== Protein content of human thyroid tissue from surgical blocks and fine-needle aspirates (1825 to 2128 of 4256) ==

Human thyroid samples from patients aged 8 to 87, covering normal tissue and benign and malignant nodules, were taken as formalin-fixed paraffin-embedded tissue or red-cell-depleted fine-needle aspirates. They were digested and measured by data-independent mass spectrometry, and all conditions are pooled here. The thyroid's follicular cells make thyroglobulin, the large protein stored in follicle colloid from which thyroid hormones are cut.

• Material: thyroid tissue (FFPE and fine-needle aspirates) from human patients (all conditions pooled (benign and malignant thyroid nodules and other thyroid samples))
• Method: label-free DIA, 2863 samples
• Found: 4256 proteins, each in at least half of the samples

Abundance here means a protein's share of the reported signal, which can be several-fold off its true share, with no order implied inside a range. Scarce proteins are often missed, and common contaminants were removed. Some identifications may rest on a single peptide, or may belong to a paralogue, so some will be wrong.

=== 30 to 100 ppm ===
AAMDC; ABCD3; ABCE1; ABLIM1; ACAA1; ACOT7; ACSL3; ADAM10; ADIRF; ADSL; AFDN; AGK; AGPAT1; AGT; AHCYL2; ALG5; AMPD2; ANPEP; AP1M2; AP3D1; APOC1; ARFIP1; ARHGAP17; ARHGEF1; ARHGEF7; ATP2A3; ATP6V1D; ATXN2L; BAG2; BCAT2.
BCLAF1; BLMH; BPGM; BRIX1; BST1; BZW2; C4BPA; C8B; CARHSP1; CCAR1; CCDC6; CD2BP2; CD63; CHMP3; CMAS; CMC1; COL16A1; COPS8; CORO7; COX17; COX7C; CPB2; CPE; CPZ; CRTAC1; CSDE1; CSNK2A2; CYGB; CZIB; DIAPH1.
DLG1; DMTN; DNAJA3; DNAJC10; DNAJC11; DNAJC8; DOCK9; DSG2; DTD1; DUOX1; DUSP23; DUSP3; EIF1; EIF2B5; EIF3J; ELOB; ENOPH1; ENPP1; EPB42; EPHX2; FAM114A1; FAM136A; FAM169A; FIS1; FLNC; FRAS1; GALT; GAR1; GBE1; GBP1.
GCLC; GGCT; GIT1; GLRX; GLS; GMDS; GMFB; GNAI1; GNAQ; GNL1; GNS; GOLGB1; GSTZ1; GUK1; H2AC4; HDDC2; HDGFL2; HLA-DQB1; HM13; HSDL2; HTATSF1; HTRA2; IAH1; IFI16; IGF2BP2; IGHV3-64D; IGKV1-27; IGLL5; IGLV3-9; IGLV7-46.
IPO7; IQGAP2; IRF2BPL; ISYNA1; ITGA7; ITGB3; KDSR; KGD4; KLC1; KYAT3; LAMA1; LAMTOR2; LCLAT1; LNPK; LSM7; LTBP4; MACROD1; MAL2; MAMDC2; MANF; MAOB; MAP1S; MAPK14; MAPK1IP1L; MARCKSL1; MBOAT7; MCU; MMAB; MMUT; MOV10.
MPO; MRE11; MRPL12; MRPL15; MRPL17; MRPL18; MRPL22; MRPL23; MRPL46; MRPS23; MRPS28; MRPS34; NCEH1; NCOA5; NDUFA6; NDUFAB1; NDUFB11; NFKB1; NHERF2; NIN; NPM2; NT5C2; NUCB2; NUP107; NUP210; NUP85; OSBP; OSGEP; P4HA2; PACS1.
PAK1; PAK2; PALM; PALM2AKAP2; PBDC1; PDLIM3; PELP1; PFDN6; PFKFB2; PGAM5; PGM5; PITRM1; PKHD1L1; PKP3; PLAA; PLBD2; PLEKHO2; PLXDC2; PNN; PODN; POLR1C; PON2; PPIH; PPIL3; PPM1A; PPP1CC; PPP5C; PREB; PRPSAP2; PSMD9.
PTGR2; PTK2; PTPN11; QKI; RAB22A; RAB23; RAB5A; RAB8A; RAD21; RANBP2; RANBP3; RHEB; RNASET2; RPRD1B; RUFY1; SAR1B; SCAMP3; SCAMP4; SCO1; SCRIB; SCRN2; SDF2L1; SDSL; SEC24A; SEC61A1; SEPTIN10; SERPINF2; SF3B4; SH3BGRL2; SH3GLB2.
SKIC8; SLC27A1; SLC3A2; SMARCA2; SMARCE1; SNAP23; SNRPF; SORBS3; SPATA20; SPTLC1; SRP68; SRPRA; SRPRB; SRSF11; SSH3; SSR3; STARD10; STMN1; STRAP; STUB1; STXBP2; SUPT16H; SUPT5H; SWAP70; SYNM; TACSTD2; TAP1; TAP2; TBCB; TBL2.
TECR; TFRC; THUMPD1; TIMM9; TMED5; TMEM30A; TMT1B; TNKS1BP1; TNS2; TOMM40; TP53BP1; TPD52; TPM2; TPMT; TPP2; TXNRD1; U2SURP; UBA6; UBE2K; UBE2V2; UBR4; UMPS; USP39; VAC14; VPS16; VPS18; VPS25; VPS26B; WBP11; WBP2.
WDR13; WRNIP1; XPO7; ZNF185.